MYH11, Myosin-11, Equus caballus

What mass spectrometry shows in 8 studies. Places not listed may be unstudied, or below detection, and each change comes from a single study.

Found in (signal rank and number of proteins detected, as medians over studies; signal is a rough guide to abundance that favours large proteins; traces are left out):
myofibroblasts	rank 64 of 3200 (1 study)
deep digital flexor tendon	rank 280 of 3900 (1 study)
superficial digital flexor tendon	rank 320 of 4600 (1 study)
common digital extensor tendon	rank 350 of 3800 (1 study)
dental pulp	rank 300 of 880 (1 study)
right ventricle	rank 840 of 4600 (1 study)
left ventricle	rank 1100 of 3600 (2 studies, 740 to 1400)
left atrium	rank 1000 of 3100 (3 studies, 460 to 1200)
right atrium	rank 1200 of 3900 (2 studies, 980 to 1300)
endometrium	rank 1000 of 2000 (1 study)

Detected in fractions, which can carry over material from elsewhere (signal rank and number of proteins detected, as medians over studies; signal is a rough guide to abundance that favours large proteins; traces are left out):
superficial digital flexor tendon, interfascicular matrix	rank 56 of 370 (1 study)